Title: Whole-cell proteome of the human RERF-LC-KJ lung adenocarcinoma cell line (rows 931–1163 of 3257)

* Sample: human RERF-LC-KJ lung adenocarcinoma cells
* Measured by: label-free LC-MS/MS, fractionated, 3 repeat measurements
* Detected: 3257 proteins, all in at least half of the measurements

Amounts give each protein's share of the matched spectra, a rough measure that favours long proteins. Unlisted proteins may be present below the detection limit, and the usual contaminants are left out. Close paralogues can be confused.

C6orf132 (Uncharacterized protein C6orf132): 240 ppm; RPL3 (Large ribosomal subunit protein uL3): 240 ppm; SMC2 (Structural maintenance of chromosomes protein 2): 240 ppm; PRMT5 (Protein arginine N-methyltransferase 5): 240 ppm; ATP5PB (ATP synthase peripheral stalk subunit b, mitochondrial): 240 ppm; MYO1D (Unconventional myosin-Id): 240 ppm; MMUT (Methylmalonyl-CoA mutase, mitochondrial): 240 ppm; CPS1 (Carbamoyl-phosphate synthase [ammonia], mitochondrial): 230 ppm; NIT1 (Deaminated glutathione amidase): 230 ppm; SCFD1 (Sec1 family domain-containing protein 1): 230 ppm; PCMT1 (Protein-L-isoaspartate(D-aspartate) O-methyltransferase): 230 ppm; RPL30 (Large ribosomal subunit protein eL30): 230 ppm; RPA1 (Replication protein A 70 kDa DNA-binding subunit): 230 ppm; ACSL1 (Long-chain-fatty-acid--CoA ligase 1): 230 ppm; SPCS2 (Signal peptidase complex subunit 2): 230 ppm; RER1 (Protein RER1): 230 ppm.
OAT (Ornithine aminotransferase, mitochondrial): 230 ppm; PDE4D (3',5'-cyclic-AMP phosphodiesterase 4D): 230 ppm; HERC4 (Probable E3 ubiquitin-protein ligase HERC4): 230 ppm; SDHB (Succinate dehydrogenase [ubiquinone] iron-sulfur subunit, mitochondrial): 230 ppm; ARF6 (ADP-ribosylation factor 6): 230 ppm; SRA1 (Steroid receptor RNA activator 1): 230 ppm; PON2 (Serum paraoxonase/arylesterase 2): 230 ppm; TPMT (Thiopurine S-methyltransferase): 230 ppm; NUDT5 (ADP-sugar pyrophosphatase): 230 ppm; ATP6V1A (V-type proton ATPase catalytic subunit A): 230 ppm; WARS1 (Tryptophan--tRNA ligase, cytoplasmic): 230 ppm; ELP1 (Elongator complex protein 1): 230 ppm; NRAS (GTPase NRas): 230 ppm; PITRM1 (Presequence protease, mitochondrial): 230 ppm; GALE (UDP-glucose 4-epimerase): 230 ppm; PSME1 (Proteasome activator complex subunit 1): 230 ppm.
GFM1 (Elongation factor G, mitochondrial): 230 ppm; SLC25A6 (ADP/ATP translocase 3): 230 ppm; XPO5 (Exportin-5): 230 ppm; AK1 (Adenylate kinase isoenzyme 1): 230 ppm; ACOX1 (Peroxisomal acyl-coenzyme A oxidase 1): 230 ppm; PICALM (Phosphatidylinositol-binding clathrin assembly protein): 230 ppm; TWF1 (Twinfilin-1): 230 ppm; TMX1 (Thioredoxin-related transmembrane protein 1): 230 ppm; KIF13B (Kinesin-like protein KIF13B): 230 ppm; SUGT1 (Protein SGT1 homolog): 230 ppm; RPS17 (Small ribosomal subunit protein eS17): 230 ppm; G3BP2 (Ras GTPase-activating protein-binding protein 2): 230 ppm; ARHGEF1 (Rho guanine nucleotide exchange factor 1): 230 ppm; RAC1 (Ras-related C3 botulinum toxin substrate 1): 230 ppm; PSMB2 (Proteasome subunit beta type-2): 220 ppm; JPT2 (Jupiter microtubule associated homolog 2): 220 ppm.
DUSP3 (Dual specificity protein phosphatase 3): 220 ppm; ERLIN1 (Erlin-1): 220 ppm; DLST (Dihydrolipoyllysine-residue succinyltransferase component of 2-oxoglutarate dehydrogenase complex, mitochondrial): 220 ppm; STMN1 (Stathmin): 220 ppm; PPFIBP1 (Liprin-beta-1): 220 ppm; KLC1 (Kinesin light chain 1): 220 ppm; SMARCA5 (SWI/SNF-related matrix-associated actin-dependent regulator of chromatin subfamily A member 5): 220 ppm; IMUP (Immortalization up-regulated protein): 220 ppm; NDUFA9 (NADH dehydrogenase [ubiquinone] 1 alpha subcomplex subunit 9, mitochondrial): 220 ppm; ECHDC1 (Ethylmalonyl-CoA decarboxylase): 220 ppm; PDAP1 (28 kDa heat- and acid-stable phosphoprotein): 220 ppm; TSN (Translin): 220 ppm; MLPH (Melanophilin): 220 ppm; ATP6V1C1 (V-type proton ATPase subunit C 1): 220 ppm; FLII (Protein flightless-1 homolog): 220 ppm; PSMD8 (26S proteasome non-ATPase regulatory subunit 8): 220 ppm.
HARS1 (Histidine--tRNA ligase, cytoplasmic): 220 ppm; EIF3M (Eukaryotic translation initiation factor 3 subunit M): 220 ppm; TTLL12 (Tubulin--tyrosine ligase-like protein 12): 220 ppm; CDK5RAP3 (CDK5 regulatory subunit-associated protein 3): 220 ppm; RFC4 (Replication factor C subunit 4): 220 ppm; PDE4DIP (Myomegalin): 220 ppm; NAXE (NAD(P)H-hydrate epimerase): 220 ppm; CMPK1 (UMP-CMP kinase): 220 ppm; XPNPEP1 (Xaa-Pro aminopeptidase 1): 220 ppm; PRPF6 (Pre-mRNA-processing factor 6): 220 ppm; DNAJB11 (DnaJ homolog subfamily B member 11): 220 ppm; PEX11B (Peroxisomal membrane protein 11B): 220 ppm; IDH3A (Isocitrate dehydrogenase [NAD] subunit alpha, mitochondrial): 220 ppm; PSMD12 (26S proteasome non-ATPase regulatory subunit 12): 220 ppm; CSNK2A1 (Casein kinase II subunit alpha): 220 ppm; NUCB2 (Nucleobindin-2): 220 ppm.
DNAJB1 (DnaJ homolog subfamily B member 1): 220 ppm; ACAA1 (3-ketoacyl-CoA thiolase, peroxisomal): 220 ppm; HSPBP1 (Hsp70-binding protein 1): 210 ppm; DTYMK (Thymidylate kinase): 210 ppm; GIPC1 (PDZ domain-containing protein GIPC1): 210 ppm; RPS23 (Small ribosomal subunit protein uS12): 210 ppm; SEC13 (Protein SEC13 homolog): 210 ppm; RAB18 (Ras-related protein Rab-18): 210 ppm; VAMP8 (Vesicle-associated membrane protein 8): 210 ppm; MTDH (Protein LYRIC): 210 ppm; RAB27B (Ras-related protein Rab-27B): 210 ppm; RCN1 (Reticulocalbin-1): 210 ppm; SARNP (SAP domain-containing ribonucleoprotein): 210 ppm; HSPE1 (10 kDa heat shock protein, mitochondrial): 210 ppm; EMC1 (ER membrane protein complex subunit 1): 210 ppm; SARG (Specifically androgen-regulated gene protein): 210 ppm.
PPP6R1 (Serine/threonine-protein phosphatase 6 regulatory subunit 1): 210 ppm; MET (Hepatocyte growth factor receptor): 210 ppm; ATP5PO (ATP synthase peripheral stalk subunit OSCP, mitochondrial): 210 ppm; TACSTD2 (Tumor-associated calcium signal transducer 2): 210 ppm; RPL9 (Large ribosomal subunit protein uL6): 210 ppm; ANP32B (Acidic leucine-rich nuclear phosphoprotein 32 family member B): 210 ppm; PAFAH1B2 (Platelet-activating factor acetylhydrolase IB subunit alpha2): 210 ppm; NUDC (Nuclear migration protein nudC): 210 ppm, detected in 2 of 3; COLGALT1 (Procollagen galactosyltransferase 1): 210 ppm; TCEA1 (Transcription elongation factor A protein 1): 210 ppm; ASS1 (Argininosuccinate synthase): 210 ppm, detected in 2 of 3; USP15 (Ubiquitin carboxyl-terminal hydrolase 15): 210 ppm; AP1G1 (AP-1 complex subunit gamma-1): 210 ppm; TPT1 (Translationally-controlled tumor protein): 210 ppm; VAT1 (Synaptic vesicle membrane protein VAT-1 homolog): 210 ppm; SULT1A3 (Sulfotransferase 1A3): 210 ppm.
NMT1 (Glycylpeptide N-tetradecanoyltransferase 1): 210 ppm; GATD3 (Glutamine amidotransferase-like class 1 domain-containing protein 3, mitochondrial): 210 ppm; NSDHL (Sterol-4-alpha-carboxylate 3-dehydrogenase, decarboxylating): 210 ppm; WDR11 (WD repeat-containing protein 11): 210 ppm; NSFL1C (NSFL1 cofactor p47): 210 ppm; NHERF1 (Na(+)/H(+) exchange regulatory cofactor NHE-RF1): 210 ppm; MAGOH (Protein mago nashi homolog): 200 ppm; RBM39 (RNA-binding protein 39): 200 ppm; PCYOX1 (Prenylcysteine oxidase 1): 200 ppm; PTGES2 (Prostaglandin E synthase 2): 200 ppm; NDUFB10 (NADH dehydrogenase [ubiquinone] 1 beta subcomplex subunit 10): 200 ppm; OGA (Protein O-GlcNAcase): 200 ppm; PGLS (6-phosphogluconolactonase): 200 ppm; DRG1 (Developmentally-regulated GTP-binding protein 1): 200 ppm; ARPC1B (Actin-related protein 2/3 complex subunit 1B): 200 ppm; HMGB1 (High mobility group protein B1): 200 ppm.
SSR3 (Translocon-associated protein subunit gamma): 200 ppm; RBM4 (RNA-binding protein 4): 200 ppm; SWAP70 (Switch-associated protein 70): 200 ppm; PRPS1 (Ribose-phosphate pyrophosphokinase 1): 200 ppm; ITGAV (Integrin alpha-V): 200 ppm; RTRAF (RNA transcription, translation and transport factor protein): 200 ppm; BCL2L13 (Bcl-2-like protein 13): 200 ppm; LPP (Lipoma-preferred partner): 200 ppm; FARSA (Phenylalanine--tRNA ligase alpha subunit): 200 ppm; PDCD10 (Programmed cell death protein 10): 200 ppm; PC (Pyruvate carboxylase, mitochondrial): 200 ppm; ELAPOR1 (Endosome/lysosome-associated apoptosis and autophagy regulator 1): 200 ppm; RPS21 (Small ribosomal subunit protein eS21): 200 ppm; ARPC3 (Actin-related protein 2/3 complex subunit 3): 200 ppm; TPP2 (Tripeptidyl-peptidase 2): 200 ppm; AFG3L2 (Mitochondrial inner membrane m-AAA protease component AFG3L2): 200 ppm.
GTF2B (Transcription initiation factor IIB): 200 ppm; ARFGAP2 (ADP-ribosylation factor GTPase-activating protein 2): 200 ppm; IDH3B (Isocitrate dehydrogenase [NAD] subunit beta, mitochondrial): 200 ppm; IPO4 (Importin-4): 190 ppm; NUP214 (Nuclear pore complex protein Nup214): 190 ppm; CD9 (CD9 antigen): 190 ppm; RPL27A (Large ribosomal subunit protein uL15): 190 ppm; EIF1AY (Eukaryotic translation initiation factor 1A, Y-chromosomal): 190 ppm; SUMO3 (Small ubiquitin-related modifier 3): 190 ppm; PYM1 (Partner of Y14 and mago): 190 ppm; EIF3F (Eukaryotic translation initiation factor 3 subunit F): 190 ppm; RIC8A (Chaperone Ric-8A): 190 ppm; HBS1L (HBS1-like protein): 190 ppm; HTATSF1 (17S U2 SnRNP complex component HTATSF1): 190 ppm; ATL3 (Atlastin-3): 190 ppm; NAMPT (Nicotinamide phosphoribosyltransferase): 190 ppm.
SEPTIN7 (Septin-7): 190 ppm; PLOD1 (Procollagen-lysine,2-oxoglutarate 5-dioxygenase 1): 190 ppm; MYO1E (Unconventional myosin-Ie): 190 ppm; HADHB (Trifunctional enzyme subunit beta, mitochondrial): 190 ppm; STUB1 (E3 ubiquitin-protein ligase CHIP): 190 ppm; FKBP11 (Peptidyl-prolyl cis-trans isomerase FKBP11): 190 ppm; ZC3HAV1 (Zinc finger CCCH-type antiviral protein 1): 190 ppm; HDHD5 (Haloacid dehalogenase-like hydrolase domain-containing 5): 190 ppm; RECQL (ATP-dependent DNA helicase Q1): 190 ppm; DDAH2 (Putative hydrolase DDAH2): 190 ppm; MRPL13 (Large ribosomal subunit protein uL13m): 190 ppm; EXOC4 (Exocyst complex component 4): 190 ppm; IDI1 (Isopentenyl-diphosphate Delta-isomerase 1): 190 ppm; PSMC5 (26S proteasome regulatory subunit 8): 190 ppm, detected in 2 of 3; BAX (Apoptosis regulator BAX): 190 ppm; CAB39 (Calcium-binding protein 39): 190 ppm.
PSMD6 (26S proteasome non-ATPase regulatory subunit 6): 190 ppm; TTC1 (Tetratricopeptide repeat protein 1): 190 ppm; THOP1 (Thimet oligopeptidase): 190 ppm; RABGAP1 (Rab GTPase-activating protein 1): 190 ppm; AGPS (Alkyldihydroxyacetonephosphate synthase, peroxisomal): 190 ppm; RPL38 (Large ribosomal subunit protein eL38): 190 ppm; CCAR2 (Cell cycle and apoptosis regulator protein 2): 190 ppm; SRSF10 (Serine/arginine-rich splicing factor 10): 190 ppm; EIF2B1 (Translation initiation factor eIF2B subunit alpha): 190 ppm; RNH1 (Ribonuclease inhibitor): 190 ppm; FXR1 (RNA-binding protein FXR1): 190 ppm; SART3 (Spliceosome associated factor 3, U4/U6 recycling protein): 190 ppm; CDV3 (Protein CDV3 homolog): 190 ppm; SLC35B2 (Adenosine 3'-phospho 5'-phosphosulfate transporter 1): 190 ppm; UNC13D (Protein unc-13 homolog D): 190 ppm; EMD (Emerin): 190 ppm.
STX5 (Syntaxin-5): 190 ppm; SRM (Spermidine synthase): 190 ppm; HAGH (Hydroxyacylglutathione hydrolase, mitochondrial): 190 ppm; MRPL11 (Large ribosomal subunit protein uL11m): 190 ppm; MED15 (Mediator of RNA polymerase II transcription subunit 15): 190 ppm; SRP54 (Signal recognition particle subunit SRP54): 190 ppm; GAPVD1 (GTPase-activating protein and VPS9 domain-containing protein 1): 190 ppm; HGS (Hepatocyte growth factor-regulated tyrosine kinase substrate): 190 ppm; PREP (Prolyl endopeptidase): 190 ppm; YKT6 (Synaptobrevin homolog YKT6): 190 ppm; CRYBG1 (Beta/gamma crystallin domain-containing protein 1): 190 ppm; SPR (Sepiapterin reductase): 190 ppm; ANXA9 (Annexin A9): 180 ppm; SERPINH1 (Serpin H1): 180 ppm, detected in 2 of 3; HADH (Hydroxyacyl-coenzyme A dehydrogenase, mitochondrial): 180 ppm; UFD1 (Ubiquitin recognition factor in ER-associated degradation protein 1): 180 ppm.
NR3C1 (Glucocorticoid receptor): 180 ppm; ELMOD2 (ELMO domain-containing protein 2): 180 ppm; ANKFY1 (Rabankyrin-5): 180 ppm; PGRMC1 (Membrane-associated progesterone receptor component 1): 180 ppm; RAB5B (Ras-related protein Rab-5B): 180 ppm; CPT1A (Carnitine O-palmitoyltransferase 1, liver isoform): 180 ppm; DDT (D-dopachrome decarboxylase): 180 ppm; POLR2B (DNA-directed RNA polymerase II subunit RPB2): 180 ppm; RPRD1B (Regulation of nuclear pre-mRNA domain-containing protein 1B): 180 ppm; IFT27 (Intraflagellar transport protein 27 homolog): 180 ppm; NUP98 (Nuclear pore complex protein Nup98-Nup96): 180 ppm; PITPNA (Phosphatidylinositol transfer protein alpha isoform): 180 ppm; PDLIM1 (PDZ and LIM domain protein 1): 180 ppm; PRKAR1A (cAMP-dependent protein kinase type I-alpha regulatory subunit): 180 ppm; COPS5 (COP9 signalosome complex subunit 5): 180 ppm; PHGDH (D-3-phosphoglycerate dehydrogenase): 180 ppm.
COTL1 (Coactosin-like protein): 180 ppm; COPS8 (COP9 signalosome complex subunit 8): 180 ppm; ALDOC (Fructose-bisphosphate aldolase C): 180 ppm; ERBIN (Erbin): 180 ppm; VAMP2 (Vesicle-associated membrane protein 2): 180 ppm; HOOK1 (Protein Hook homolog 1): 180 ppm; UBE4A (Ubiquitin conjugation factor E4 A): 180 ppm; CHMP4A (Charged multivesicular body protein 4a): 180 ppm; MSMO1 (Methylsterol monooxygenase 1): 180 ppm.